# Oryza sativa VDAC1 Mitochondrial outer membrane protein porin 1

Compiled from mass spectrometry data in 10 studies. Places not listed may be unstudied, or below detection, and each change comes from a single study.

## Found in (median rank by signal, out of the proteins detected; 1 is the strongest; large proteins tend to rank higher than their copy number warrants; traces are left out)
* cultured cells: rank 34 of 1900 (1 study)
* seed: rank 170 of 6000 (1 study)
* shoot (Oryza sativa with Rhizoctonia solani): rank 230 of 4300 (1 study)
* shoot: rank 230 of 4300 (1 study)
* leaf: rank 350 of 6200 (5 studies, 52 to 560)
* leaf (Oryza sativa with Magnaporthe oryzae): rank 420 of 2300 (1 study)
* seedling: rank 570 of 4200 (1 study)
* anther: rank 570 of 1700 (1 study)

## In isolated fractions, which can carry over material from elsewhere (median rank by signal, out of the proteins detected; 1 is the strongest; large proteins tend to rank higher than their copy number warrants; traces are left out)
* shoot, extracellular vesicles (Oryza sativa with Rhizoctonia solani): rank 120 of 3300 (1 study)
* chloroplasts, membranes: rank 67 of 440 (1 study)
* shoot, extracellular vesicles: rank 280 of 3900 (1 study)

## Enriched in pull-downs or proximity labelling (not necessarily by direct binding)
* pull-down from GPX1-overexpressing line vs wild type — pull-downs from native extracts of 2-week-old rice seedlings — 4.6x (n=3)